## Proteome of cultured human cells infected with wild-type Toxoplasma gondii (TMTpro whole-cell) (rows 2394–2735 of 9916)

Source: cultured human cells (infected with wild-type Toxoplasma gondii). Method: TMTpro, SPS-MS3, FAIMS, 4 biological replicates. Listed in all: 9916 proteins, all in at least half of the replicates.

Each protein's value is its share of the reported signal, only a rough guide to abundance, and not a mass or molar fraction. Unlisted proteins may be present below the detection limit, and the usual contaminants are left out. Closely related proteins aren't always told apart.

TGGT1_312420 Uncharacterized protein from Toxoplasma gondii  79 ppm
TGGT1_291330 RNA recognition motif-containing protein from Toxoplasma gondii  79 ppm
TGGT1_286920 SWIRM domain-containing protein from Toxoplasma gondii  79 ppm
TGGT1_293900 Sporozoite protein with an altered thrombospondin repeat SPATR from Toxoplasma gondii  79 ppm
TCF20 Transcription factor 20 from Homo sapiens  79 ppm
TGGT1_299070 pyruvate kinase from Toxoplasma gondii  79 ppm
DDX39B Spliceosome RNA helicase DDX39B from Homo sapiens  79 ppm
SPOUT1 28S rRNA (uridine-N(3))-methyltransferase from Homo sapiens  79 ppm
NDUFB7 NADH dehydrogenase [ubiquinone] 1 beta subcomplex subunit 7 from Homo sapiens  79 ppm
DNAJB2 DnaJ homolog subfamily B member 2 from Homo sapiens  79 ppm
TGGT1_250340 Centrin 2 from Toxoplasma gondii  79 ppm
TGGT1_228100 WD domain, G-beta repeat-containing protein from Toxoplasma gondii  79 ppm
TMOD3 Tropomodulin-3 from Homo sapiens  79 ppm
TGGT1_310220 Guanylate-binding protein from Toxoplasma gondii  79 ppm
MAPRE1 Microtubule-associated protein RP/EB family member 1 from Homo sapiens  79 ppm
MRPL46 Large ribosomal subunit protein mL46 from Homo sapiens  79 ppm
RRP8 Ribosomal RNA-processing protein 8 from Homo sapiens  79 ppm
NAA15 N-alpha-acetyltransferase 15, NatA auxiliary subunit from Homo sapiens  78 ppm
TGGT1_295340 UV excision repair protein RAD23 from Toxoplasma gondii  78 ppm
TGGT1_216810 5'-nucleotidase, C-terminal domain-containing protein from Toxoplasma gondii  78 ppm
TGGT1_267710 CPSF A subunit region protein from Toxoplasma gondii  78 ppm
SFSWAP Splicing factor, suppressor of white-apricot homolog from Homo sapiens  78 ppm
CPT2 Carnitine O-palmitoyltransferase 2, mitochondrial from Homo sapiens  78 ppm
DDX47 Probable ATP-dependent RNA helicase DDX47 from Homo sapiens  78 ppm
NOL7 U3 small nucleolar RNA-associated protein NOL7 from Homo sapiens  78 ppm
PSMB7 Proteasome subunit beta type-7 from Homo sapiens  78 ppm
SLC16A6 Monocarboxylate transporter 7 from Homo sapiens  78 ppm
TASOR Protein TASOR from Homo sapiens  78 ppm
PCMT1 Protein-L-isoaspartate(D-aspartate) O-methyltransferase from Homo sapiens  78 ppm
NRAS GTPase NRas from Homo sapiens  78 ppm
TGGT1_220260 RecQ-mediated genome instability protein 1 from Toxoplasma gondii  78 ppm
TGGT1_306560 Nucleoporin FG repeat region protein from Toxoplasma gondii  78 ppm
TGGT1_255450 Uncharacterized protein from Toxoplasma gondii  78 ppm
MRPL39 Large ribosomal subunit protein mL39 from Homo sapiens  78 ppm
TGGT1_251885 Uncharacterized protein from Toxoplasma gondii  78 ppm
TGGT1_202550 NLI interacting factor family phosphatase from Toxoplasma gondii  78 ppm
GNG5 Guanine nucleotide-binding protein G(I)/G(S)/G(O) subunit gamma-5 from Homo sapiens  78 ppm
FXR1 RNA-binding protein FXR1 from Homo sapiens  78 ppm
GGH Gamma-glutamyl hydrolase from Homo sapiens  78 ppm
CBR1 Carbonyl reductase [NADPH] 1 from Homo sapiens  78 ppm
CDKN2AIP CDKN2A-interacting protein from Homo sapiens  78 ppm
NSD1 Histone-lysine N-methyltransferase, H3 lysine-36 specific from Homo sapiens  78 ppm
TGGT1_290700 Transmembrane protein from Toxoplasma gondii  78 ppm
UBR5 E3 ubiquitin-protein ligase UBR5 from Homo sapiens  78 ppm
TGGT1_244020 Activator of hsp90 atpase 1 family protein from Toxoplasma gondii  77 ppm
TGGT1_236560 Uncharacterized protein from Toxoplasma gondii  77 ppm
TGGT1_221660 RNA helicase from Toxoplasma gondii  77 ppm
ECH1 Delta(3,5)-Delta(2,4)-dienoyl-CoA isomerase, mitochondrial from Homo sapiens  77 ppm
APOOL MICOS complex subunit MIC27 from Homo sapiens  77 ppm
TGGT1_313080 Transmembrane protein from Toxoplasma gondii  77 ppm
TGGT1_219810 Transmembrane protein from Toxoplasma gondii  77 ppm
TGGT1_284190 pyruvate carboxylase from Toxoplasma gondii  77 ppm
MRPL40 Large ribosomal subunit protein mL40 from Homo sapiens  77 ppm
CEMIP2 Cell surface hyaluronidase CEMIP2 from Homo sapiens  77 ppm
SRSF2 Serine/arginine-rich splicing factor 2 from Homo sapiens  77 ppm
CCDC137 Coiled-coil domain-containing protein 137 from Homo sapiens  77 ppm
TGGT1_224980 Uncharacterized protein from Toxoplasma gondii  77 ppm
CLU Clusterin from Homo sapiens  77 ppm
AURKA Aurora kinase A from Homo sapiens  77 ppm
TMEM209 Transmembrane protein 209 from Homo sapiens  77 ppm
KDM3B Lysine-specific demethylase 3B from Homo sapiens  77 ppm
TGGT1_201400 Sin3-associated polypeptide SAP18 from Toxoplasma gondii  77 ppm
TGGT1_249650 NAD(P)H-hydrate epimerase from Toxoplasma gondii  77 ppm
TGGT1_285840 RAP domain-containing protein from Toxoplasma gondii  77 ppm
TGGT1_321440 SWI2/SNF2 ISWI-like SANT from Toxoplasma gondii  77 ppm
ACTL6A Actin-like protein 6A from Homo sapiens  77 ppm
TGGT1_304650 diphosphoinositol-pentakisphosphate 1-kinase from Toxoplasma gondii  77 ppm
PHF10 PHD finger protein 10 from Homo sapiens  77 ppm
SRRM1 Serine/arginine repetitive matrix protein 1 from Homo sapiens  77 ppm
PDS5B Sister chromatid cohesion protein PDS5 homolog B from Homo sapiens  77 ppm
XAB2 Pre-mRNA-splicing factor SYF1 from Homo sapiens  77 ppm
TGGT1_260170 Elongation factor G, mitochondrial from Toxoplasma gondii  76 ppm
TGGT1_310430B Hsp90 domain-containing protein from Toxoplasma gondii  76 ppm
TGGT1_267580 Cyclin2 related protein from Toxoplasma gondii  76 ppm
SAP130 Histone deacetylase complex subunit SAP130 from Homo sapiens  76 ppm
TGGT1_285268 DnaJ domain-containing protein from Toxoplasma gondii  76 ppm
ATP5PB ATP synthase peripheral stalk subunit b, mitochondrial from Homo sapiens  76 ppm
TPP1 Tripeptidyl-peptidase 1 from Homo sapiens  76 ppm
APEX1 DNA repair nuclease/redox regulator APEX1 from Homo sapiens  76 ppm
TGGT1_242840 Membrane protein from Toxoplasma gondii  76 ppm
KLC1 Kinesin light chain 1 from Homo sapiens  76 ppm
GOLIM4 Golgi integral membrane protein 4 from Homo sapiens  76 ppm
MMAB Corrinoid adenosyltransferase MMAB from Homo sapiens  76 ppm
TGGT1_219170 Uncharacterized protein from Toxoplasma gondii  76 ppm
DAZAP1 DAZ-associated protein 1 from Homo sapiens  75 ppm
HACL1 2-hydroxyacyl-CoA lyase 1 from Homo sapiens  75 ppm
TGGT1_232000 Transmembrane protein from Toxoplasma gondii  75 ppm
LSM6 U6 snRNA-associated Sm-like protein LSm6 from Homo sapiens  75 ppm
TGGT1_286730 SRP19 protein from Toxoplasma gondii  75 ppm
TGGT1_210730 Putative ATP-dependent hsl protease ATP-binding subunit hslU from Toxoplasma gondii  75 ppm
HARS1 Histidine--tRNA ligase, cytoplasmic from Homo sapiens  75 ppm
SLC35A4 SLC35A4 upstream open reading frame protein from Homo sapiens  75 ppm
APLP2 Amyloid beta precursor like protein 2 from Homo sapiens  75 ppm
AKAP8L A-kinase anchor protein 8-like from Homo sapiens  75 ppm
HLA-C HLA class I histocompatibility antigen, C alpha chain from Homo sapiens  75 ppm
ZCCHC8 Zinc finger CCHC domain-containing protein 8 from Homo sapiens  75 ppm
TGGT1_288460 Exportin-5 C-terminal domain-containing protein from Toxoplasma gondii  75 ppm
TGGT1_274060 2-oxoglutarate/malate translocase OMT from Toxoplasma gondii  75 ppm
TGGT1_205180 RNA recognition motif-containing protein from Toxoplasma gondii  75 ppm
M0QYT0 RRM domain-containing protein from Homo sapiens  75 ppm
ERAL1 GTPase Era, mitochondrial from Homo sapiens  75 ppm
TGGT1_250830 SAC3/GANP family protein from Toxoplasma gondii  75 ppm
TGGT1_253470 Alveolin domain containing intermediate filament IMC13 from Toxoplasma gondii  75 ppm
WDR12 Ribosome biogenesis protein WDR12 from Homo sapiens  75 ppm
TGGT1_287040 Micronemal protein 1 galectin-like domain-containing protein from Toxoplasma gondii  75 ppm
CCN1 CCN family member 1 from Homo sapiens  75 ppm
TGGT1_308840 SAG-related sequence SRS51 from Toxoplasma gondii  75 ppm
SNX2 Sorting nexin-2 from Homo sapiens  75 ppm
EDC4 Enhancer of mRNA-decapping protein 4 from Homo sapiens  75 ppm
CLPP ATP-dependent Clp protease proteolytic subunit, mitochondrial from Homo sapiens  74 ppm
TGGT1_288400 LETM1 family protein from Toxoplasma gondii  74 ppm
RBBP4 Histone-binding protein RBBP4 from Homo sapiens  74 ppm
CLTA Clathrin light chain A from Homo sapiens  74 ppm
TGGT1_301270 Tyrosine kinase-like (TKL) protein from Toxoplasma gondii  74 ppm
TGGT1_248980 NudC family protein from Toxoplasma gondii  74 ppm
TGGT1_208540 DEAD/DEAH box helicase domain-containing protein from Toxoplasma gondii  74 ppm
TGGT1_294770 Armadillo/beta-catenin family repeat-containing protein from Toxoplasma gondii  74 ppm
TGGT1_316530 Putative myosin heavy chain from Toxoplasma gondii  74 ppm
SNX1 Sorting nexin-1 from Homo sapiens  74 ppm
TGGT1_240850 WD domain, G-beta repeat-containing protein from Toxoplasma gondii  74 ppm
COIL Coilin from Homo sapiens  74 ppm
MAP7D3 MAP7 domain-containing protein 3 from Homo sapiens  74 ppm
TGGT1_256050 Signal recognition particle 14 kDa protein from Toxoplasma gondii  74 ppm
NAP1L4 Nucleosome assembly protein 1-like 4 from Homo sapiens  74 ppm
RIDA 2-iminobutanoate/2-iminopropanoate deaminase from Homo sapiens  74 ppm
TGGT1_281490 glutaminase from Toxoplasma gondii  74 ppm
TGGT1_232090 3-hydroxyacyl-CoA dehydrogenase, NAD binding domain-containing protein from Toxoplasma gondii  74 ppm
TGGT1_228300 CCDC25 protein from Toxoplasma gondii  74 ppm
TGGT1_306540 ethanolamine kinase from Toxoplasma gondii  74 ppm
CDKN2A Cyclin-dependent kinase inhibitor 2A from Homo sapiens  74 ppm
TGGT1_311360 cGMP-dependent protein kinase from Toxoplasma gondii  74 ppm
TGGT1_218300 Zinc finger (CCCH type) motif-containing protein from Toxoplasma gondii  74 ppm
HIP1 Huntingtin-interacting protein 1 from Homo sapiens  74 ppm
TGGT1_237000 Putative polyphosphoinositide binding protein from Toxoplasma gondii  74 ppm
TGGT1_257480 NADP-dependent succinate-semialdehyde dehydrogenase from Toxoplasma gondii  74 ppm
IMP3 U3 small nucleolar ribonucleoprotein protein IMP3 from Homo sapiens  74 ppm
BRD2 Bromodomain-containing protein 2 from Homo sapiens  74 ppm
TGGT1_227870 Mitochondrial import inner membrane translocase subunit from Toxoplasma gondii  74 ppm
ATP5ME ATP synthase F(0) complex subunit e, mitochondrial from Homo sapiens  74 ppm
SLC25A11 Mitochondrial 2-oxoglutarate/malate carrier protein from Homo sapiens  74 ppm
CPSF2 Cleavage and polyadenylation specificity factor subunit 2 from Homo sapiens  73 ppm
FHL2 Four and a half LIM domains protein 2 from Homo sapiens  73 ppm
RPA1 Replication protein A 70 kDa DNA-binding subunit from Homo sapiens  73 ppm
PCF11 Pre-mRNA cleavage complex 2 protein Pcf11 from Homo sapiens  73 ppm
EMC1 ER membrane protein complex subunit 1 from Homo sapiens  73 ppm
RPL36A Large ribosomal subunit protein eL42 from Homo sapiens  73 ppm
PALS2 Protein PALS2 from Homo sapiens  73 ppm
ERGIC3 Endoplasmic reticulum-Golgi intermediate compartment protein 3 from Homo sapiens  73 ppm
TGGT1_216900 Anamorsin homolog from Toxoplasma gondii  73 ppm
HEATR1 HEAT repeat-containing protein 1 from Homo sapiens  73 ppm
TIMM10 Mitochondrial import inner membrane translocase subunit Tim10 from Homo sapiens  73 ppm
CPOX Oxygen-dependent coproporphyrinogen-III oxidase, mitochondrial from Homo sapiens  73 ppm
TGGT1_315110 Prefoldin, alpha subunit protein from Toxoplasma gondii  73 ppm
TGGT1_260500 Putative COPI associated protein from Toxoplasma gondii  73 ppm
TGGT1_214500 Ankyrin repeat-containing protein from Toxoplasma gondii  73 ppm
COMT Catechol O-methyltransferase from Homo sapiens  73 ppm
PAK1IP1 p21-activated protein kinase-interacting protein 1 from Homo sapiens  73 ppm
TGGT1_226890 Uncharacterized protein from Toxoplasma gondii  73 ppm
RBM8A RNA-binding protein 8A from Homo sapiens  73 ppm
TGGT1_224210 C2 NT-type domain-containing protein from Toxoplasma gondii  73 ppm
LYRM2 LYR motif-containing protein 2 from Homo sapiens  73 ppm
ATIC Bifunctional purine biosynthesis protein ATIC from Homo sapiens  73 ppm
TGGT1_253650 DnaJ C terminal region domain-containing protein from Toxoplasma gondii  73 ppm
ADAM9 Disintegrin and metalloproteinase domain-containing protein 9 from Homo sapiens  73 ppm
BRIX1 Ribosome biogenesis protein BRX1 homolog from Homo sapiens  73 ppm
TGGT1_281920 V-type ATPase, D subunit protein from Toxoplasma gondii  73 ppm
YWHAB 14-3-3 protein beta/alpha from Homo sapiens  72 ppm
TGGT1_215060 Putative small GTP-binding protein sar1 from Toxoplasma gondii  72 ppm
VASP Vasodilator-stimulated phosphoprotein from Homo sapiens  72 ppm
MRPL45 Large ribosomal subunit protein mL45 from Homo sapiens  72 ppm
RCC2 Protein RCC2 from Homo sapiens  72 ppm
TGGT1_305460 Methionine aminopeptidase 2 from Toxoplasma gondii  72 ppm
TGGT1_272400 Casein kinase II subunit beta from Toxoplasma gondii  72 ppm
ASPM Abnormal spindle-like microcephaly-associated protein from Homo sapiens  72 ppm
FLOT1 Flotillin-1 from Homo sapiens  72 ppm
ATG2B Autophagy-related protein 2 homolog B from Homo sapiens  72 ppm
CD2AP CD2-associated protein from Homo sapiens  72 ppm
RAB5C Ras-related protein Rab-5C from Homo sapiens  72 ppm
GRB2 Growth factor receptor-bound protein 2 from Homo sapiens  72 ppm
PPIE Peptidyl-prolyl cis-trans isomerase E from Homo sapiens  72 ppm
TGGT1_262140 Protein phosphatase methylesterase 1 from Toxoplasma gondii  72 ppm
OCIAD1 OCIA domain-containing protein 1 from Homo sapiens  72 ppm
SOD1 Superoxide dismutase [Cu-Zn] from Homo sapiens  72 ppm
DDX41 Probable ATP-dependent RNA helicase DDX41 from Homo sapiens  72 ppm
TGGT1_260320 Noc2p family protein from Toxoplasma gondii  72 ppm
PDE3A cGMP-inhibited 3',5'-cyclic phosphodiesterase 3A from Homo sapiens  72 ppm
MIDEAS Mitotic deacetylase-associated SANT domain protein from Homo sapiens  72 ppm
UTRN Utrophin from Homo sapiens  71 ppm
TGGT1_270270 Family UPF0121 protein from Toxoplasma gondii  71 ppm
TIMM9 Mitochondrial import inner membrane translocase subunit Tim9 from Homo sapiens  71 ppm
TGGT1_243600 Acetyltransferase, GNAT family protein from Toxoplasma gondii  71 ppm
C1QBP Complement component 1 Q subcomponent-binding protein, mitochondrial from Homo sapiens  71 ppm
BRD7 Bromodomain-containing protein 7 from Homo sapiens  71 ppm
TGGT1_259630 Uncharacterized protein from Toxoplasma gondii  71 ppm
SRP68 Signal recognition particle subunit SRP68 from Homo sapiens  71 ppm
PPIH Peptidyl-prolyl cis-trans isomerase H from Homo sapiens  71 ppm
APP Amyloid-beta precursor protein from Homo sapiens  71 ppm
SGTA Small glutamine-rich tetratricopeptide repeat-containing protein alpha from Homo sapiens  71 ppm
GATM Glycine amidinotransferase, mitochondrial from Homo sapiens  71 ppm
TGGT1_309760 Uncharacterized protein from Toxoplasma gondii  71 ppm
AKR1B1 Aldo-keto reductase family 1 member B1 from Homo sapiens  71 ppm
SUMO1 Small ubiquitin-related modifier 1 from Homo sapiens  71 ppm
FAF2 FAS-associated factor 2 from Homo sapiens  71 ppm
RAP2B Ras-related protein Rap-2b from Homo sapiens  71 ppm
CNPY3 Protein canopy homolog 3 from Homo sapiens  71 ppm
PHF14 PHD finger protein 14 from Homo sapiens  71 ppm
TXLNA Alpha-taxilin from Homo sapiens  71 ppm
EDIL3 EGF-like repeat and discoidin I-like domain-containing protein 3 from Homo sapiens  71 ppm
TGGT1_314090 Proteasome beta subunit from Toxoplasma gondii  71 ppm
TGGT1_294220 C6H2-type domain-containing protein from Toxoplasma gondii  71 ppm
TGGT1_222900 phosphoserine phosphatase from Toxoplasma gondii  71 ppm
LAMTOR1 Ragulator complex protein LAMTOR1 from Homo sapiens  71 ppm
FNBP4 Formin-binding protein 4 from Homo sapiens  70 ppm
TGGT1_270930 Transcription factor/nuclear export subunit 2 from Toxoplasma gondii  70 ppm
TGGT1_203080 RNA recognition motif-containing protein from Toxoplasma gondii  70 ppm
SRSF4 Serine/arginine-rich splicing factor 4 from Homo sapiens  70 ppm
TGGT1_249360 RED family protein from Toxoplasma gondii  70 ppm
TGGT1_216220 AP2 domain transcription factor AP2XI-5 from Toxoplasma gondii  70 ppm
TGGT1_226510 Sec23/Sec24 trunk domain-containing protein from Toxoplasma gondii  70 ppm
TGGT1_264830 Transportin-3 from Toxoplasma gondii  70 ppm
PSMD13 26S proteasome non-ATPase regulatory subunit 13 from Homo sapiens  70 ppm
PSD1pv Phosphatidylserine decarboxylase 2 proenzyme from Toxoplasma gondii  70 ppm
ETHE1 Persulfide dioxygenase ETHE1, mitochondrial from Homo sapiens  70 ppm
MRPL16 Large ribosomal subunit protein uL16m from Homo sapiens  70 ppm
TGGT1_210790 Dihydroorotate dehydrogenase (quinone), mitochondrial from Toxoplasma gondii  70 ppm
TGGT1_272010 H/ACA ribonucleoprotein complex subunit from Toxoplasma gondii  70 ppm
C19orf53 Leydig cell tumor 10 kDa protein homolog from Homo sapiens  70 ppm
TGGT1_204310 Transmembrane protein from Toxoplasma gondii  70 ppm
ACAT2 Acetyl-CoA acetyltransferase, cytosolic from Homo sapiens  70 ppm
TGGT1_288840 Transmembrane protein from Toxoplasma gondii  70 ppm
TGGT1_285230 PRP38 family protein from Toxoplasma gondii  70 ppm
TGGT1_284050 DEAD/DEAH box helicase domain-containing protein from Toxoplasma gondii  70 ppm
DHX36 ATP-dependent DNA/RNA helicase DHX36 from Homo sapiens  70 ppm
TGGT1_255300 Uncharacterized protein from Toxoplasma gondii  70 ppm
TGGT1_293480 molybdopterin adenylyltransferase from Toxoplasma gondii  70 ppm
CHD8 Chromodomain-helicase-DNA-binding protein 8 from Homo sapiens  70 ppm
TGGT1_251760 Putative subunit of proteaseome activator complex from Toxoplasma gondii  69 ppm
TGGT1_230980 Myosin I from Toxoplasma gondii  69 ppm
SLC25A12 Electrogenic aspartate/glutamate antiporter SLC25A12, mitochondrial from Homo sapiens  69 ppm
USO1 General vesicular transport factor p115 from Homo sapiens  69 ppm
MRPL24 Large ribosomal subunit protein uL24m from Homo sapiens  69 ppm
BUB3 Mitotic checkpoint protein BUB3 from Homo sapiens  69 ppm
PBK Lymphokine-activated killer T-cell-originated protein kinase from Homo sapiens  69 ppm
TGGT1_306390 Uncharacterized protein from Toxoplasma gondii  69 ppm
TGGT1_315620 V-type proton ATPase subunit C from Toxoplasma gondii  69 ppm
TGGT1_263810 Uncharacterized protein from Toxoplasma gondii  69 ppm
DHX8 ATP-dependent RNA helicase DHX8 from Homo sapiens  69 ppm
PHF5A PHD finger-like domain-containing protein 5A from Homo sapiens  69 ppm
GNAI3 Guanine nucleotide-binding protein G(i) subunit alpha-3 from Homo sapiens  69 ppm
TGGT1_237260 Coiled-coil domain containing 124 family protein from Toxoplasma gondii  69 ppm
TGGT1_313130 Nop14-like family protein from Toxoplasma gondii  69 ppm
TGGT1_270560 Peptidyl-prolyl cis-trans isomerase from Toxoplasma gondii  69 ppm
ABCB7 Iron-sulfur clusters transporter ABCB7, mitochondrial from Homo sapiens  69 ppm
SENP1 Sentrin-specific protease 1 from Homo sapiens  69 ppm
SEC16A Protein transport protein Sec16A from Homo sapiens  69 ppm
SEPTIN11 Septin-11 from Homo sapiens  69 ppm
UQCRH/UQCRHL Cytochrome b-c1 complex subunit 6, mitochondrial from Homo sapiens  69 ppm
DPM1 Dolichol-phosphate mannosyltransferase subunit 1 from Homo sapiens  69 ppm
TGGT1_318460 P-type ATPase A domain-containing protein from Toxoplasma gondii  69 ppm
NOSIP Nitric oxide synthase-interacting protein from Homo sapiens  69 ppm
TGGT1_318690 RNA recognition motif-containing protein from Toxoplasma gondii  69 ppm
SPIN1 Spindlin-1 from Homo sapiens  69 ppm
TFIP11 Tuftelin-interacting protein 11 from Homo sapiens  69 ppm
CDKAL1 Threonylcarbamoyladenosine tRNA methylthiotransferase from Homo sapiens  69 ppm
DNAJC11 DnaJ homolog subfamily C member 11 from Homo sapiens  69 ppm
ATP5IF1 ATPase inhibitor, mitochondrial from Homo sapiens  68 ppm
GPS2 G protein pathway suppressor 2 from Homo sapiens  68 ppm
TGGT1_210360 RNA helicase from Toxoplasma gondii  68 ppm
TGGT1_264760 Oxysterol-binding protein from Toxoplasma gondii  68 ppm
TGGT1_232150 Uncharacterized protein from Toxoplasma gondii  68 ppm
TGGT1_234900 PHD-finger domain-containing protein from Toxoplasma gondii  68 ppm
TGGT1_214340 Uncharacterized protein from Toxoplasma gondii  68 ppm
TAP1 Antigen peptide transporter 1 from Homo sapiens  68 ppm
TGGT1_240710 RNA recognition motif-containing protein from Toxoplasma gondii  68 ppm
TGGT1_274190 Putative eukaryotic initiation factor 2B epsilon subunit from Toxoplasma gondii  68 ppm
OSBPL8 Oxysterol-binding protein-related protein 8 from Homo sapiens  68 ppm
CAVIN1 Caveolae-associated protein 1 from Homo sapiens  68 ppm
TGGT1_248370 Putative prefoldin subunit 6 from Toxoplasma gondii  68 ppm
TGGT1_312820 Uncharacterized protein from Toxoplasma gondii  68 ppm
TGGT1_269770 WD domain, G-beta repeat-containing protein from Toxoplasma gondii  68 ppm
NDUFA6 NADH dehydrogenase [ubiquinone] 1 alpha subcomplex subunit 6 from Homo sapiens  68 ppm
TGGT1_270780 DNA-directed RNA polymerase II RPB6 from Toxoplasma gondii  68 ppm
MRPL4 Large ribosomal subunit protein uL4m from Homo sapiens  68 ppm
TGGT1_211420 RNA recognition motif-containing protein from Toxoplasma gondii  68 ppm
ATP2B1 Plasma membrane calcium-transporting ATPase 1 from Homo sapiens  68 ppm
TGGT1_267480 tRNA (guanine(26)-N(2))-dimethyltransferase from Toxoplasma gondii  68 ppm
TGGT1_213280 SAG-related sequence SRS25 from Toxoplasma gondii  68 ppm
MTCH2 Mitochondrial carrier homolog 2 from Homo sapiens  68 ppm
SUPV3L1 ATP-dependent RNA helicase SUPV3L1, mitochondrial from Homo sapiens  68 ppm
TGGT1_282140 Cwf21 protein from Toxoplasma gondii  68 ppm
TGGT1_312260 WD domain, G-beta repeat-containing protein from Toxoplasma gondii  67 ppm
RCOR3 REST corepressor 3 from Homo sapiens  67 ppm
RNF20 E3 ubiquitin-protein ligase BRE1A from Homo sapiens  67 ppm
TGGT1_285760 Peptidyl-prolyl cis-trans isomerase from Toxoplasma gondii  67 ppm
TGGT1_221620 Tubulin beta chain from Toxoplasma gondii  67 ppm
TGGT1_256060 Nucleosome assembly protein (Nap) protein from Toxoplasma gondii  67 ppm
CACYBP Calcyclin-binding protein from Homo sapiens  67 ppm
TGGT1_268740 COX assembly mitochondrial protein from Toxoplasma gondii  67 ppm
SRP54 Signal recognition particle subunit SRP54 from Homo sapiens  67 ppm
TGGT1_223610 Uncharacterized protein from Toxoplasma gondii  67 ppm
NPEPPS Puromycin-sensitive aminopeptidase from Homo sapiens  67 ppm
BLM RecQ-like DNA helicase BLM from Homo sapiens  67 ppm
PRRC1 Protein PRRC1 from Homo sapiens  67 ppm
NEDD8 NEDD8 ubiquitin like modifier from Homo sapiens  67 ppm
CHORDC1 Cysteine and histidine-rich domain-containing protein 1 from Homo sapiens  67 ppm
TGGT1_248180 Uncharacterized protein from Toxoplasma gondii  67 ppm
RAB18 Ras-related protein Rab-18 from Homo sapiens  67 ppm
PPME1 Protein phosphatase methylesterase 1 from Homo sapiens  67 ppm
HCCS Holocytochrome c-type synthase from Homo sapiens  67 ppm
SNRPG/SNRPGP15 Small nuclear ribonucleoprotein G from Homo sapiens  67 ppm
UCHL5 Ubiquitin carboxyl-terminal hydrolase isozyme L5 from Homo sapiens  67 ppm
CHP1 Calcineurin B homologous protein 1 from Homo sapiens  67 ppm
NDUFA4 Cytochrome c oxidase subunit NDUFA4 from Homo sapiens  67 ppm
TGGT1_266280 HEAT repeat-containing protein from Toxoplasma gondii  66 ppm
RPL18A Large ribosomal subunit protein eL20 from Homo sapiens  66 ppm
LAMTOR2 Ragulator complex protein LAMTOR2 from Homo sapiens  66 ppm
BAG6 Large proline-rich protein BAG6 from Homo sapiens  66 ppm
WDR18 WD repeat-containing protein 18 from Homo sapiens  66 ppm
TGGT1_233220 Transmembrane protein from Toxoplasma gondii  66 ppm
NCAPH Condensin complex subunit 2 from Homo sapiens  66 ppm
KRI1 Protein KRI1 homolog from Homo sapiens  66 ppm
TGGT1_262070 KRR1 small subunit processome component from Toxoplasma gondii  66 ppm
FARSB Phenylalanine--tRNA ligase beta subunit from Homo sapiens  66 ppm
MRPL42 Large ribosomal subunit protein mL42 from Homo sapiens  66 ppm
PLEKHA5 Pleckstrin homology domain-containing family A member 5 from Homo sapiens  66 ppm
TGGT1_214610 TPPC8 first Ig-like domain-containing protein from Toxoplasma gondii  66 ppm
TWF1 Twinfilin-1 from Homo sapiens  66 ppm
HPRT1 Hypoxanthine-guanine phosphoribosyltransferase from Homo sapiens  66 ppm
MRPL13 Large ribosomal subunit protein uL13m from Homo sapiens  66 ppm
TGGT1_220950 Mitochondrial association factor 1 from Toxoplasma gondii  66 ppm
CDCA5 Sororin from Homo sapiens  66 ppm
TGGT1_318160 MSP (Major sperm protein) domain-containing protein from Toxoplasma gondii  66 ppm
INF2 Inverted formin-2 from Homo sapiens  66 ppm
TGGT1_218920 Proteasome subunit beta from Toxoplasma gondii  66 ppm
DCAF13 DDB1- and CUL4-associated factor 13 from Homo sapiens  66 ppm
UBE2I SUMO-conjugating enzyme UBC9 from Homo sapiens  66 ppm
NUDT21 Cleavage and polyadenylation specificity factor subunit 5 from Homo sapiens  66 ppm
TGGT1_213800 EF-hand domain-containing protein from Toxoplasma gondii  66 ppm
TGGT1_267560 Folate-binding protein YgfZ protein from Toxoplasma gondii  66 ppm
TGGT1_288530 NOL1/NOP2/sun family protein from Toxoplasma gondii  66 ppm
ARID1B AT-rich interactive domain-containing protein 1B from Homo sapiens  66 ppm
PRKAR1A cAMP-dependent protein kinase type I-alpha regulatory subunit from Homo sapiens  66 ppm